# ybeZ – PhoH-like protein, Escherichia coli [P0A9K3]

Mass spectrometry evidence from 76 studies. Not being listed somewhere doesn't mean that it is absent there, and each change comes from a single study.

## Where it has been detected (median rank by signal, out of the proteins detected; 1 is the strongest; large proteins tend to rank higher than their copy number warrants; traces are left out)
  cultured cells (Escherichia coli with Piromyces finnis); rank 240 of 1600 (1 study)
  biofilm; rank 380 of 2100 (2 studies)
  cultured cells (Escherichia coli with Escherichia virus T7); rank 450 of 2700 (1 study)
  cultured cells; rank 400 of 1700 (62 studies, middle half 310 to 470)
  cultured cells (Escherichia coli with Escherichia phage hildybeyeler); rank 480 of 2400 (1 study)
  adhered cells; rank 330 of 1000 (1 study)
  cultured cells (Escherichia coli with Eggerthella lenta); rank 420 of 1300 (1 study)

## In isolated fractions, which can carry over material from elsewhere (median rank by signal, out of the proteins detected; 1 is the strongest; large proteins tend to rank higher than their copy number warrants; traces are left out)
  cultured cells, 20S particles; rank 150 of 1100 (1 study)
  cultured cells, soluble high molecular weight fraction; rank 210 of 1800 (1 study)
  cultured cells, 30S ribosomal particles; rank 160 of 1000 (1 study)
  culture medium (Escherichia phage lambda with Escherichia coli); rank 220 of 1500 (1 study)
  cultured cells, 40S particles; rank 180 of 1000 (1 study)
  cultured cells, OOPS interphase; rank 190 of 1100 (1 study)
  cultured cells, 50S ribosomal particles; rank 200 of 860 (1 study)
  cultured cells, ribosomes; rank 190 of 660 (1 study)
  cultured cells, inclusion bodies; rank 290 of 1100 (1 study)
  cultured cells, membrane vesicles, gradient fraction 10; rank 320 of 1100 (1 study)
  cultured cells, membrane vesicles; rank 410 of 1500 (1 study)
  cultured cells, membrane vesicles, gradient fraction 8; rank 480 of 2000 (1 study)
  cultured cells, insoluble fraction; rank 500 of 1900 (3 studies, 320 to 530)
  cultured cells, membrane vesicles, gradient fraction 11; rank 510 of 1900 (1 study)
  cultured cells, soluble fraction; rank 610 of 2100 (1 study)

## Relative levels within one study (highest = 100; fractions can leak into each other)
  fractions of cultured cells: membrane vesicles, gradient fraction 8 100, membrane vesicles 96, membrane vesicles, gradient fraction 11 93, membrane vesicles, gradient fraction 10 89, down to membrane vesicles, gradient fraction 3 49
  fractions of cultured cells: Tris-soluble fraction 100, Tris/Triton X-100-soluble fraction 41, Tris/SDS-soluble fraction 32

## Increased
  Escherichia coli MG1655 cells grown in LB; dnaKJ deletion vs wild type: 4.2-fold (n=2)
  Escherichia coli MG1655 cells grown in LB; dnaKJ and lon deletion vs wild type: 5.3-fold (n=2)
  Escherichia coli BW25113 cultures; CP4-57 prophage deletion vs wild type, mid-log in LB: 1.5-fold (n=3)
  Escherichia coli BW25113 cultures; ssrA deletion vs wild type, mid-log in LB: 1.5-fold (n=3)
  Escherichia coli K-12 cells; editing-deficient IleRS vs wild-type IleRS, both with clpB deletion and valine added: 2.3-fold (n=4)
  Escherichia coli K-12 cells; editing-deficient IleRS vs wild-type IleRS, both with clpB deletion and norvaline added: 1.9-fold (n=4)
  Escherichia coli K-12 cells; valine added vs no addition, editing-deficient IleRS with clpB deletion: 2.1-fold (n=4)
  Escherichia coli K-12 cells; norvaline added vs no addition, editing-deficient IleRS with clpB deletion: 1.9-fold (n=4); this study has 2 more such comparisons
  Escherichia coli K-12 cells growing in LB; 90 min outgrowth vs stationary phase (0 min): 1.6-fold (n=2)
  Escherichia coli K-12 DH5α cells grown in M9LB medium; early stationary phase vs exponential phase: 1.5-fold (n=3)
  OOPS interphase (protein-RNA adducts) from UV-cross-linked Escherichia coli K-12 DH5α cells grown in M9LB medium; early stationary phase vs exponential phase: 2-fold (n=3)
  engineered fermentation-deficient Escherichia coli CM15 strain expressing the rBOX fatty-alcohol pathway, grown on glucose in M9 medium; evolved clones after 18 rounds of adaptive evolution vs starting unevolved strain: 2.2-fold (n=3)
  human SNU-C5 colorectal cancer cells; EPEC-0 infection (2 h) vs uninfected: 5-fold (n=2)
  human SNU-C5 colorectal cancer cells; EPEC-1 infection (2 h) vs uninfected: 24-fold (n=2)
  human SNU-C5 colorectal cancer cells; EPEC-2 infection (2 h) vs uninfected: 20-fold (n=2)
  human SNU-C5 colorectal cancer cells; EPEC-1 TirAA infection (2 h) vs uninfected: 29-fold (n=2)

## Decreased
  OOPS interphase (protein-RNA adducts) from UV-cross-linked Escherichia coli cells; RNase digestion vs no RNase: 1.6-fold (n=4)
  Escherichia coli K-12 MG1655 cultures in minimal medium; 0.95 mM glyphosate from start (chronic) vs vehicle control: 1.6-fold (n=3)
  engineered formatotrophic Escherichia coli K4 strains; evolved K4Me1 vs K4e parental strain: 1.7-fold (n=3)
  engineered formatotrophic Escherichia coli K4 strains; evolved K4Me2 vs K4e parental strain: 1.6-fold (n=3)
  Escherichia coli cells grown in M9 minimal medium; strain LY177 vs strain BW25113, both in glucose: 1.7-fold (n=3)

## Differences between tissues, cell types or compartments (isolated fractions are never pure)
  Escherichia coli K-12 MG1655 cells grown in LB to early stationary phase; Tris/Triton X-100-soluble fraction vs Tris-soluble fraction: 1.6-fold lower (n=3)
  Escherichia coli K-12 MG1655 cells grown in LB to early stationary phase; Tris/SDS-soluble fraction vs Tris-soluble fraction: 3-fold lower (n=3)